# NCEH1 (Neutral cholesterol ester hydrolase 1) in Chlorocebus sabaeus [A0A0D9RK62]

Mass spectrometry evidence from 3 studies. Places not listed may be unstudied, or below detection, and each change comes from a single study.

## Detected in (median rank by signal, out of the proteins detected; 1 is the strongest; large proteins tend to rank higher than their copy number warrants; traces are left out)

- COS-7 cells; #2300 of 7900 (1 study)
- Vero E6 cells; #2600 of 6100 (1 study)
- Vero E6 cells (Chlorocebus sabaeus with Severe acute respiratory syndrome coronavirus 2); #2500 of 5300 (2 studies, 2400 to 2700)